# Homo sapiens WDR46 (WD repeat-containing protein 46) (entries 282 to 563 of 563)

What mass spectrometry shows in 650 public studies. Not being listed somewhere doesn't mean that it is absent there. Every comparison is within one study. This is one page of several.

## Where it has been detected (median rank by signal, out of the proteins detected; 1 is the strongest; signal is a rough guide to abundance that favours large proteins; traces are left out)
PNT1A cells — #2800 of 5300 (1 study)
iPSC-derived neural cells — #3600 of 8300 (1 study)
N/TERT keratinocytes — #2700 of 4700 (1 study)
H441 cells — #3400 of 7700 (2 studies)
Mono-Mac-6 cells — #3000 of 6000 (1 study)
hepatic stellate cells — #3100 of 6400 (1 study)
SEM cells — #3500 of 8100 (1 study)
granulosa cells — #3000 of 5700 (1 study)
pericytes — #3200 of 6500 (1 study)
neural progenitor cells — #3400 of 7500 (2 studies, 3300 to 3600)
UM-UC-3 cells — #2800 of 5200 (1 study)
glioma stem cells — #3700 of 8500 (2 studies, 1700 to 5600)
naive T cells — #2900 of 5400 (1 study)
BJ-5ta cells — #3200 of 6400 (1 study)
mobilized peripheral blood CD34+ cells — #3600 of 8300 (1 study)
IMR-90 cells — #3500 of 7500 (1 study)
LPS141 cells — #3300 of 6600 (1 study)
activated CD4+ T cells — #2400 of 3400 (1 study)
pelvis bone marrow — #3000 of 5500 (1 study)
HFFF-TERT fibroblasts (Homo sapiens with Human betaherpesvirus 5) — #3400 of 7000 (2 studies, 3200 to 3500)
A549-hACE2 cells (Homo sapiens with Severe acute respiratory syndrome coronavirus 2) — #3300 of 6700 (1 study)
AMO-1 cells — #3000 of 5300 (1 study)
ovarian clear cell carcinoma cells — #3200 of 6100 (1 study)
ML-2 cells — #3100 of 5800 (1 study)
Ewing sarcoma xenograft tumors (Homo sapiens with Mus musculus) — #3100 of 5600 (1 study)
HepAD38 cells — #2700 of 4400 (1 study)
ovarian tumor — #3500 of 7300 (1 study)
breast tumor — #3100 of 5700 (2 studies, 2000 to 4200)
skin fibroblasts — #3100 of 5700 (3 studies, 2600 to 5000)
endothelial colony forming cells — #3800 of 8300 (1 study)
astrocytes — #3100 of 5600 (1 study)
hepatocytes — #3000 of 5100 (3 studies, 2300 to 3200)
imBMEP-A cells — #2400 of 3500 (1 study)
low-grade serous ovarian carcinoma cell lines — #3100 of 5500 (1 study)
T47D cells — #3300 of 6200 (2 studies, 2600 to 4000)
iPSC-derived endothelial cells — #3400 of 6700 (1 study)
astrocytes (Homo sapiens with Human immunodeficiency virus 1 with Severe acute respiratory syndrome coronavirus 2) — #3100 of 5600 (1 study)
CD34+ bone marrow cells — #2700 of 4100 (1 study)
renal proximal tubular epithelial cells — #3600 of 7500 (1 study)
retinal pigment epithelium — #3500 of 7100 (1 study)
keratinocytes — #2900 of 4900 (1 study)
LNCaP cells — #3000 of 5000 (4 studies, 1300 to 4300)
KM12L4a cells — #3200 of 5600 (1 study)
vertebra bone marrow — #3100 of 5400 (1 study)
renal proximal tubular epithelial cells (Homo sapiens with BK polyomavirus) — #3700 of 7500 (1 study)
pericytes (Homo sapiens with Human immunodeficiency virus 1 with Severe acute respiratory syndrome coronavirus 2) — #3400 of 6500 (1 study)
C-28/I2 cells — #2600 of 3800 (1 study)
EBC-1 cells — #3600 of 7100 (1 study)
A549-hACE2 cells — #3500 of 6700 (1 study)
Mast97 cells — #4000 of 8700 (1 study)
MM.1S cells — #3300 of 5900 (7 studies, 1500 to 4100)
astrocytes (Homo sapiens with Severe acute respiratory syndrome coronavirus 2) — #3200 of 5600 (1 study)
urothelial tumoroids — #2700 of 3800 (1 study)
pericytes (Homo sapiens with Severe acute respiratory syndrome coronavirus 2) — #3500 of 6500 (1 study)
pancreatic stellate cells — #2800 of 4200 (1 study)
colorectal cancer organoids — #3500 of 6300 (2 studies, 2700 to 4300)
A549 cells (Homo sapiens with Simian adenovirus Y25 with Severe acute respiratory syndrome coronavirus 2) — #3500 of 6400 (1 study)
Ewing sarcoma cells — #3800 of 7300 (1 study)
trophoblast stem cells — #3200 of 5200 (2 studies, 2700 to 3700)
A-498 cells — #3800 of 7400 (1 study)
SK-MEL-239 cells — #3100 of 4700 (1 study)
kidney tubules — #3200 of 5000 (1 study)
AGS cells — #3300 of 5300 (3 studies, 2800 to 3400)
leukemic stem/progenitor cells — #4000 of 7800 (1 study)
HUVEC — #3700 of 6500 (5 studies, 2400 to 4700)
NCI-H660 cells — #4400 of 9500 (1 study)
BT40 cells — #3100 of 4600 (1 study)
patient-derived tumoroids — #3700 of 6600 (1 study)
tumor — #3600 of 6200 (1 study)
cerebral organoids — #4000 of 7500 (3 studies, 840 to 5100)
skin — #3100 of 4700 (1 study)
foreskin fibroblasts — #4000 of 7200 (1 study)
colon organoids — #4000 of 7500 (1 study)
organotypic epidermis — #3800 of 6700 (1 study)
HFF-1 cells — #4000 of 7200 (2 studies, 3000 to 5000)
NIH:OVCAR-3 cells — #3300 of 4900 (1 study)
iPSC-derived myoblasts — #3600 of 5700 (1 study)
iPSC-derived neuronal cells — #4100 of 7600 (1 study)
DU145 cells — #3700 of 6200 (2 studies, 3600 to 3800)
skin organoid epidermis — #4000 of 7100 (1 study)
Capan-2 cells — #3400 of 4900 (1 study)
brain endothelial cells — #4400 of 8500 (1 study)
medulloblastoma — #4400 of 8200 (1 study)
ES-2 cells — #3400 of 4800 (1 study)
medulloblastoma tumor — #4400 of 8300 (1 study)
cholangiocytes — #4200 of 7500 (1 study)
lung — #4800 of 9800 (2 studies, 3500 to 6200)
melanoma — #4200 of 7400 (2 studies, 3500 to 4900)
HEK293T cells (Homo sapiens with Severe acute respiratory syndrome coronavirus 2) — #3500 of 5200 (1 study)
MOLT-4 cells — #3800 of 6100 (1 study)
CD4+ CAR-T cells — #3500 of 5100 (1 study)
Flp-In 293 cells — #4300 of 7700 (1 study)
colorectal tumor — #4500 of 8000 (2 studies, 3600 to 5300)
aortic endothelial cells — #4600 of 8600 (1 study)
HEK293 Flp-In cells — #4600 of 8400 (1 study)
dermal fibroblasts — #4000 of 6400 (3 studies, 3600 to 4200)
kidney endothelial cells — #4600 of 8500 (1 study)
peripheral blood mononuclear cells — #3900 of 5900 (1 study)
A549-ACE2 cells (Homo sapiens with Severe acute respiratory syndrome-related coronavirus) — #3900 of 5700 (1 study)
jejunal enteroids — #4200 of 6700 (1 study)
NCI-H292 cells — #4000 of 6000 (1 study)
microglia — #4400 of 7200 (1 study)
umbilical vein endothelial cells — #4100 of 6200 (2 studies, 3900 to 4300)
Ishikawa cells — #4300 of 6800 (1 study)
metastatic pancreatic ductal adenocarcinoma tumor — #4400 of 7000 (1 study)
lung endothelial cells — #4900 of 8500 (1 study)
MRC-5 cells (Homo sapiens with Simian adenovirus Y25 with Severe acute respiratory syndrome coronavirus 2) — #4100 of 5900 (1 study)
iPSC-derived midbrain progenitor cells — #4300 of 6700 (1 study)
lymphoma cell lines — #5100 of 9100 (1 study)
exocrine pancreas — #4400 of 6700 (1 study)
jejunal mucosa — #4400 of 6400 (1 study)
midbrain organoids — #4300 of 6300 (1 study)
prostate cancer organoids — #4600 of 7100 (1 study)
cardiac endothelial cells — #5100 of 8400 (1 study)
pancreatic neuroendocrine neoplasm — #4700 of 7000 (1 study)
liver metastasis — #4700 of 7000 (1 study)
iPSC-derived astrocytes (Homo sapiens with JC polyomavirus) — #4900 of 7600 (1 study)
liver endothelial cells — #5200 of 8400 (1 study)
blood outgrowth endothelial cells — #5300 of 8300 (1 study)
neural stem cells — #5300 of 8400 (2 studies, 3800 to 6800)
iPSC-derived dopaminergic neurons — #5600 of 8800 (1 study)
mammary xenograft tumor (Homo sapiens with Mus musculus) — #5500 of 8100 (1 study)

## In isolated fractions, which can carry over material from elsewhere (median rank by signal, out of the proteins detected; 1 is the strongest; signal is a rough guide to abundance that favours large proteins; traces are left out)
H1299 cells, nuclear inclusions — #190 of 3300 (1 study)
HCT116 cells, nucleoli — #140 of 970 (1 study)
HEK293 cells, chromatin — #380 of 4500 (1 study)
RPE1 cells, chromatin — #400 of 4600 (1 study)
HCT116 cells, nucleus — #520 of 3500 (3 studies, 280 to 1000)
KBM-7 cells, chromatin — #510 of 3200 (1 study)
foreskin fibroblasts, nucleus — #650 of 4500 (1 study)
HEK293 cells, Sarkosyl-soluble fraction — #660 of 3300 (1 study)
Huh7 cells, nucleus — #760 of 4200 (1 study)
U2OS cells, chromatin — #720 of 3600 (2 studies, 290 to 1200)
HEK293 cells, nucleoplasm — #760 of 3400 (1 study)
MDA-MB-231 cells, nucleus — #1000 of 4600 (1 study)
IMR-90 cells, insoluble fraction — #1300 of 7300 (1 study)
U2OS cells, nucleus — #900 of 3100 (1 study)
fibroblasts, nucleus — #1300 of 6600 (1 study)
fibroblasts, nucleus (Homo sapiens with Murine respirovirus) — #1300 of 6600 (1 study)
naive pluripotent stem cells, chromatin — #1600 of 5600 (1 study)
engineered vascular tissue, ECM-enriched extract (guanidine) — #2300 of 7800 (1 study)

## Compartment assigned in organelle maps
nucleus — NCI-H1568 cells, NCI-H1975 cells, NCI-H2009 cells, NCI-H727 cells, Flp-In 293 cells, U2OS cells, liver, SGBS adipocytes, SGBS preadipocytes, iNeurons, CFBE41o- cells
nucleus, including nucleolus — HCC827 cells, MCF7 cells, NCI-H322 cells, U251 cells

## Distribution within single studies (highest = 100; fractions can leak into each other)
induced pluripotent stem cells 100, embryoid bodies 91, foreskin fibroblasts 54
HEL92.1.7 cells 100, PLB-985 cells 98, SIG-M5 cells 96, OCI-AML5 cells 88, down to MM1 cells 34
G-361 cells 100, RPMI-7951 cells 63, A375 cells 58, SH-4 cells 56, down to SK-MEL-1 cells 41
SU.86.86 cells 100, KYSE-270 cells 91, TT cells 30, COR-L24 cells 26
induced pluripotent stem cells 100, iPSC-derived endothelial cells 22, HUVEC 17
HCT116 cells 100, U2OS cells 77, HEK293T cells 64, RPE1 cells 50
HepG2 cells 100, PLC/PRF/5 cells 74, HLF cells 67, HuH-1 cells 64, down to SNU-387 cells 20
MIA PaCa-2 cells 100, PANC-1 cells 72, SW1990 cells 59, HPAC cells 44, down to Panc 10.05 cells 37
A549 cells 100, HepG2 cells 30, RKO cells 25, MCF7 cells 21, down to GAMG cells 3
HepG2 cells 100, PLC/PRF/5 cells 74, HLF cells 67, HuH-1 cells 65, down to SNU-387 cells 20
fractions of neural stem cells: nucleus 100, whole 10, cytosol 9
fractions of MDA-MB-231 cells: large extracellular vesicles 100, motile vesicles 30, small extracellular vesicles 19, blebbisomes 12

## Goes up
thalidomide-degrader-resistant vs parental, in human A1847 ovarian cancer cells: 1.6x (n=4)
CR-1-31-B (10 nM, 36 h) vs DMSO, in BRAF-inhibitor-resistant human A375R melanoma cells selected with PLX4032: 1.5x (n=4)
EBV infection (2 days) vs uninfected, in primary B cells isolated from human peripheral blood and cultured: 1.7x (n=3)
EBV infection (4 days) vs uninfected, in primary B cells isolated from human peripheral blood and cultured: 1.6x (n=3)
invasive carcinoma vs FOXJ1-negative epithelium, in laser-microdissected epithelial cells from human fallopian tube lesions and high-grade serous carcinoma: 1.9x (n=6)
cPDS vs untreated, in human HEK293T cells: 1.7x (n=5)
HCMV infection (48 h) vs mock, in ZAP knockout cells, in human HFF-1 foreskin fibroblasts: 1.6x (n=4)
HCMV infection (72 h) vs mock, in ZAP knockout cells, in human HFF-1 foreskin fibroblasts: 1.9x (n=4)
narciclasine (24 h) vs DMSO, in human HMC3 microglial cells: 1.6x (n=3)
25 µM mitragynine (24 h) vs DMSO vehicle, in human HT-29 colorectal adenocarcinoma cells: 1.6x (n=5)
50 µM mitragynine (24 h) vs DMSO vehicle, in human HT-29 colorectal adenocarcinoma cells: 1.6x (n=5)
MERS-CoV infection (24 h) vs mock, in human Huh7 hepatoma cells: 1.4x (n=3)
iPSC 201B7 vs parental dermal fibroblasts, in human induced pluripotent stem cells 201B7 vs human dermal fibroblasts HDF1388 in culture: 2.6x (n=3)
day 11 of differentiation vs day 0 iPSCs, in human Ff-I01 iPSCs differentiated into hepatocyte-like cells in 2D culture: 1.4x (n=3)
stimulation (anti-CD3/CD28, IL-12, IL-18, 18 h) vs IL-2 only, in IL-2 expanded human MAIT cells isolated from blood and cultured: 1.6x (n=4)
co-culture with neural progenitor cells vs spheroids alone, in human MCF-7 breast cancer cells FACS-sorted from 3D spheroids: 1.6x (n=4)
ALKAL2 with lorlatinib vs ALKAL2 alone, 24 h, in human NB1 neuroblastoma cells: 1.7x (n=2)
signet ring carcinoma cells vs non-cancerous epithelial cells, in laser-microdissected cells from formalin-fixed prostate tissue of a patient with signet ring cell carcinoma: 2.1x (n=3)
12 h after enzymatic dissociation vs undissociated monolayer, in human induced pluripotent stem cell-derived retinal pigment epithelium monolayers: 1.7x (n=3)
48 h after enzymatic dissociation vs undissociated monolayer, in human induced pluripotent stem cell-derived retinal pigment epithelium monolayers: 1.8x (n=3)
H2O2 (60 min) vs untreated, in chromatin fraction of human U2OS cells: 1.7x (n=4)

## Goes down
PeS-9 (4 µM, 48 h) vs DMSO vehicle, in human 22Rv1 prostate cancer cells: 1.6x (n=3)
22Rv1 prostate cancer cells vs benign RWPE-1 cells, both in MEM, in human 22Rv1 prostate cancer cells vs human RWPE-1 benign prostate epithelial cells: 1.8x (n=3)
24 h after induction vs uninduced, both DMSO vehicle, in chromatin fraction of human BLaER1 cells: quantified only in 0 h DMSO (n=3)
day 43 vs day 0 of differentiation, in human cerebral organoids derived from stem cells: 2x (n=4)
day 70 vs day 0 of differentiation, in human cerebral organoids derived from stem cells: 2x (n=4)
day 120 vs day 0 of differentiation, in human cerebral organoids derived from stem cells: 2.3x (n=4)
differentiated cells vs stem cells, in differentiated epithelial cells of human colon organoids grown in vitro vs stem cells of human colon organoids grown in vitro: 1.6x (n=3)
cortical organoids (IDMA medium) vs undifferentiated iPSCs, in 10-week cortical organoids differentiated from human induced pluripotent stem cells vs human induced pluripotent stem cells (UCLiOO017-A-1 line): 5.4x (n=3)
cortical organoids (BrainPhys medium) vs undifferentiated iPSCs, in 10-week cortical organoids differentiated from human induced pluripotent stem cells vs human induced pluripotent stem cells (UCLiOO017-A-1 line): 4.7x (n=3)
14 days of differentiation (PBS) vs undifferentiated, in human neural stem cells differentiated in culture for 14 days vs human neural stem cells in culture: 2x (n=3)
menadione vs untreated, in human DU145 prostate cancer cells: 1.6x (n=4)
embryoid body differentiation vs undifferentiated stem cells, in embryoid bodies differentiated from human H9 embryonic stem cells vs human H9 embryonic stem cells: 1.4x (n=3)
embryoid body differentiation vs undifferentiated stem cells, in embryoid bodies differentiated from human HS980 embryonic stem cells vs human HS980 embryonic stem cells: 1.5x (n=3)
polychromatophilic stage vs late basophilic stage, in FACS-sorted erythroid cells from in vitro differentiation of human CD34+ hematopoietic stem and progenitor cells: 2.2x (n=4)
gefitinib-resistant HCC827/GR vs parental HCC827, in human HCC827 lung adenocarcinoma cells: 2.7x (n=3)
chronic heat stress 39 °C for 4 days vs 37 °C, Hsp90α knockout, in human HEK293T cells: 2x (n=3)
chronic heat stress 39 °C for 4 days vs 37 °C, Hsp90β knockout, in human HEK293T cells: 1.7x (n=3)
TSPAN2 overexpression vs CD63 overexpression, in extracellular vesicles from human HEK-293T cells: 1.8x (n=3)
TSPAN3 overexpression vs CD63 overexpression, in extracellular vesicles from human HEK-293T cells: 1.7x (n=3)
cysteine-free medium vs complete medium (24 h), in human HEK293T cells: 1.6x (n=4)
14 days on 3D PDMS scaffolds vs day 0, in CD34-positive hematopoietic stem cells from mobilized peripheral blood of healthy donors, expanded in vitro: 1.8x (n=4)
DMAG-17 (3 days) vs untreated, in proliferative early-passage human IMR90 lung fibroblasts: 1.9x (n=3)
induced hepatocytes vs iPSCs, both control, in induced hepatocytes differentiated from human iPSCs in culture vs human induced pluripotent stem cells: quantified only in iPSC control (n=5)
Ngn2-induced neurons (18 days) vs hiPSCs, in human hiPSC-derived Ngn2-induced neurons vs human hiPSCs: 2.3x (n=2)
day 7 of neuronal induction vs undifferentiated iPSCs, in human iPSC-derived cells carrying doxycycline-inducible NGN2, cultured feeder-free: 2.2x (n=3)
day 14 of neuronal induction vs undifferentiated iPSCs, in human iPSC-derived cells carrying doxycycline-inducible NGN2, cultured feeder-free: 2x (n=3)
day 60 vs day 5 of maturation, wild type, in human iPSC-derived cardiomyocytes: 37x (n=3)
day 60 vs day 5 of maturation, cTnC D65A mutant, in human iPSC-derived cardiomyocytes: 30x (n=3)
iPSC-derived endothelial cells (day 21) vs undifferentiated iPSCs, in human iPSC-derived endothelial cells vs human induced pluripotent stem cells: 3.5x (n=3)
day 17 of differentiation vs day 0, in human induced pluripotent stem cells differentiated into keratinocytes in culture: 2.8x (n=5)
day 7 of neuronal differentiation vs undifferentiated iPSCs, in human KOLF2.1J iPSCs differentiated into neurons in culture: 1.6x (n=5)
day 10 of neuronal differentiation vs undifferentiated iPSCs, in human KOLF2.1J iPSCs differentiated into neurons in culture: 2x (n=5)
day 14 of neuronal differentiation vs undifferentiated iPSCs, in human KOLF2.1J iPSCs differentiated into neurons in culture: 2x (n=5)
day 3 vs day 0 of doxycycline-induced NGN3 differentiation, in human NGN3-inducible iPSC-derived neurons (NGN3m line) differentiated in culture: 1.8x (n=3)
pitavastatin (24 h) vs DMSO, in LacZ-expressing cells, in chronically BRAF-inhibitor adapted human K029A melanoma cells: 1.4x (n=3)
ATP6V1E1 knockdown vs non-targeting control, in lysosomes isolated by Lyso-IP from human K562 CRISPRi cells (total lysosomal extract): 2.3x (n=3)
LNCaP prostate cancer cells vs benign RWPE-1 cells, both in MEM, in human LNCaP prostate cancer cells vs human RWPE-1 benign prostate epithelial cells: 1.8x (n=3)
10 nM R1881 vs ethanol vehicle, in human LNCaP cells grown in charcoal-stripped serum medium: 1.7x (n=3)
day 15 of differentiation vs day 0, wild type, in human LUHMES cells differentiated towards neurons in culture: 5.3x (n=3)
TGF-β1 (10 days) vs untreated, in human MCF10A cells: 1.4x (n=2)
long-term estrogen-deprived (LTED) cells in their own estrogen-free medium vs parental cells in normal medium, in human MCF7 breast cancer cells: 1.8x (n=3)
long-term estrogen deprivation vs parental regular medium, in human MCF7 breast cancer cells: 2.2x (n=3)
palbociclib (7 days) vs DMSO, in serum-containing medium, in human MDA-MB-231 breast cancer cells: 2.4x (n=2)
palbociclib (7 days) vs DMSO, serum-free medium for the last 24 h, in human MDA-MB-231 breast cancer cells: 1.8x (n=3)
100 nM crenolanib vs DMSO control, in human MOLM-14 acute myeloid leukemia cells: 1.4x (n=3)
extracellular ORF8 (48 h) vs mock, in human monocyte-derived M1 macrophages (M-CSF differentiated, then LPS and IFN-γ for 2 days): 1.7x (n=3)
ONECUT2 induction with doxycycline vs uninduced, in human NCI-H510 small cell lung cancer cells with doxycycline-inducible ONECUT2: 1.7x (n=4)
wheldone (1 µM, 24 h) vs DMSO, in human OV231 ovarian cancer cells: 1.5x (n=3)
500 nM brequinar (24 h) vs DMSO, in human PaTu-8902 pancreatic cancer cells: 1.8x (n=3)
5 uM brequinar (24 h) vs DMSO, in human PaTu-8902 pancreatic cancer cells: 5.6x (n=3)
500 nM brequinar (7 days) vs DMSO, in human PaTu-8902 pancreatic cancer cells: 3x (n=3)
5 uM brequinar (7 days) vs DMSO, in human PaTu-8902 pancreatic cancer cells: 5.6x (n=3)
500 nM brequinar (24 h) vs DMSO, in human PaTu-8988T pancreatic cancer cells: 1.3x (n=3)
5 uM brequinar (24 h) vs DMSO, in human PaTu-8988T pancreatic cancer cells: 3.9x (n=3)
day 3 vs day 0 of neuronal induction, 2D culture, in human ReNcell neural stem cells differentiated into neurons: 1.7x (n=2)
day 8 vs day 0 of neuronal induction, 2D culture, in human ReNcell neural stem cells differentiated into neurons: 2.4x (n=2)
day 18 vs day 0 of neuronal induction, 2D culture, in human ReNcell neural stem cells differentiated into neurons: 2x (n=2)
day 3 vs day 0 of neuronal induction, 3D culture, in human ReNcell neural stem cells differentiated into neurons: 1.5x (n=2); this study has 2 more such comparisons
palbociclib alone (enlarged) vs palbociclib plus Torin1 for 6 days, in human RPE1 cells arrested in G1 with palbociclib: 1.3x (n=3)
6 h recovery vs no recovery after 1.75 mM formaldehyde, wild type, in DNA-cross-linked proteins purified (PxP) from human RPE1 cells: quantified only in WT 0 h (n=3)
differentiated vs undifferentiated, wild type, in human SH-SY5Y neuroblastoma cells: 2.2x (n=3)
FT671 vs DMSO, undifferentiated, in human SH-SY5Y neuroblastoma cells: 2.6x (n=3)
8 days vs 0 min of differentiation, in human pluripotent stem cells differentiating into cerebral organoids: 1.4x (n=4)
oxaliplatin vs untreated, both with OGT knockdown, in human SW620 colorectal cancer cells: quantified only in siOGT (n=3)
Semliki Forest virus infection vs mock, in human THP-1 cells: 1.8x (n=4)
PMA-differentiated M0 macrophages vs undifferentiated THP-1 monocytes, in PMA-differentiated human THP-1 macrophages vs human THP-1 cells: 1.5x (n=3)
DON vs untreated, in human U1 promonocytic cells latently infected with HIV-1: 2.3x (n=3)
DON plus prostratin vs untreated, in human U1 promonocytic cells latently infected with HIV-1: 2.1x (n=3)
DON vs untreated, in human U937 promonocytic cells: 1.7x (n=3)
DON plus prostratin vs untreated, in human U937 promonocytic cells: 1.8x (n=3)

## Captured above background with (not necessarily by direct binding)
GFP-ELOF1 pull-down vs GFP alone, after UV, in GFP pull-downs from chromatin-enriched fractions of human cells: quantified only in ELOF1 UV (n=4)
mutant GFP-ELOF1 pull-down vs GFP alone, after UV, in GFP pull-downs from chromatin-enriched fractions of human cells: quantified only in ELOF1 mutant UV (n=4)
AMANZI G RNA pull-down vs sense control RNA pull-down, in RNA pull-downs from nuclear extract of human cultured cells: quantified only in AMANZI G (n=3)
PHB2-BirA*-Flag pull-down vs BirA*-Flag alone, in streptavidin pull-downs from human cultured cells expressing BirA*-Flag fusions: 7.4x (n=3)
guanidine-extracted ECM-enriched fraction vs tissue lysis buffer soluble fraction, in engineered vascular tissues (fibrin-based 3D hydrogels) from primary human aortic smooth muscle cells, deglycosylated: 7.3x (n=7)
ADAR1 p110 wild-type bait vs GFP control bait, no interferon, in tagged-bait pull-downs from human Flp-In T-REx 293 cells: quantified only in p110 WT untreated (n=3)
ADAR1 p110 wild-type bait vs GFP control bait, interferon treated, in tagged-bait pull-downs from human Flp-In T-REx 293 cells: quantified only in p110 WT IFN (n=3)
ADAR1 p150 wild-type bait vs GFP control bait, interferon treated, in tagged-bait pull-downs from human Flp-In T-REx 293 cells: quantified only in p150 WT IFN (n=3)
RNase H digestion of 5' ETS of 45S rRNA vs no RNase H, in UV-crosslinked human HCT116 cells, RNA-crosslinked proteins released by targeted RNase H digestion: 3.3x (n=5)
UTP4-GFP pull-down vs control, in anti-GFP pull-downs from human HCT116 cells: 8.8x (n=3)
TSR1-GFP pull-down vs untagged control, in anti-GFP pull-downs from human HCT116 cells: 3.6x (n=3)
PES1-GFP pull-down vs untagged control, in anti-GFP pull-downs from human HCT116 cells: 3.9x (n=5)
GTPBP4-GFP pull-down vs untagged control, in GFP-trap pull-downs from human HCT116 cells: 2.9x (n=3)
RPN11-tag pull-down vs untagged wild-type control, both crosslinked, in streptavidin pull-downs from human HCT116 cells: quantified only in RPN11 bait (n=2)
RPN11-biotin pull-down vs untagged wild-type control, not crosslinked, in streptavidin pull-downs from human HCT116 cells: quantified only in RPN11 bait (n=2)
FLAG-PYROXD1 pull-down vs parental control, with NADP+, in anti-FLAG immunoprecipitates from human HEK293 cells expressing FLAG-PYROXD1 vs anti-FLAG immunoprecipitates from human HEK293 cells (parental): 2.1x (n=3)
ZBTB7A-GFP pull-down vs GFP alone, in anti-GFP chromatin pull-downs from human HEK293T cells with doxycycline-induced GFP-tagged protein: quantified only in ZBTB7A-GFP (n=2)
BioID-Myc-EYA4 pull-down vs BioID-Myc alone, in streptavidin pull-downs of biotinylated proteins from human HEK293T cells expressing BioID-Myc constructs: 3.4x (n=4)
CEP70 CC1-2 fragment pull-down vs RAF1 control pull-down, in anti-FLAG pull-downs from human HEK293T cells transfected with N-terminal Strep-Flag-tagged constructs: quantified only in CEP70 CC1-2 (n=6)
BirA-YAP pull-down vs BirA empty, in streptavidin BioID pull-downs from human LX-2 hepatic stellate cells: quantified only in BirA-YAP (n=3)
BirA-TAZ pull-down vs BirA empty, in streptavidin BioID pull-downs from human LX-2 hepatic stellate cells: quantified only in BirA-TAZ (n=3)

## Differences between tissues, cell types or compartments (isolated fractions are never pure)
nucleus vs cytosol, resting cells, in Homo sapiens CD4+ T cells: 2.4x higher (n=3)
fibroblasts vs iPSCs, in Homo sapiens: 1.8x lower (n=3)
foreskin fibroblasts vs H9 embryonic stem cells, in Homo sapiens: 1.4x lower (n=3)
foreskin fibroblasts vs HS980 embryonic stem cells, in Homo sapiens: 1.4x lower (n=3)
HCT116 vs HCT15 cells, both with BSA vehicle, in Homo sapiens: 3.1x higher (n=6)
nuclear fraction vs cytoplasmic fraction, in Homo sapiens HEK293F cells: quantified only in nucleus input (n=4)
microsomes vs cell lysate, in human HEK293T cells expressing cleavable epitope-tagged REEP5: 1.7x higher (n=3)
HepG2 cells vs PH5CH hepatocytes, in Homo sapiens: 2.2x higher (n=3)
HUVECs vs iPSCs, in Homo sapiens: 4.5x lower (n=3)
nucleus vs whole cell input, in human neural stem cells: 8.1x higher (n=4)
nucleus vs cytosol, in human neural stem cells: 10x higher (n=4)

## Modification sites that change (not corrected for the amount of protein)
S41 phosphorylation (O15213): 10% serum (10 min) vs untreated, in human BT-474 cells: 1.7x lower (n=4)
S41 phosphorylation (O15213): 10% serum (10 min) vs untreated, in human cardiac myocytes (HCM) in culture: 3.3x lower (n=4)
S41 phosphorylation (O15213): 10% serum (10 min) vs untreated, in human ML-1 cells: 4.4x lower (n=4)
S41 phosphorylation (O15213): vvDD-IL2 vaccinia virus infection vs mock, in human PANC-1 pancreatic carcinoma cells: 1.4x lower (n=4)
S41 phosphorylation (O15213): LB-100 (4 µM, 12 h) vs untreated, in human SW-480 colorectal adenocarcinoma cells: 2x higher (n=4)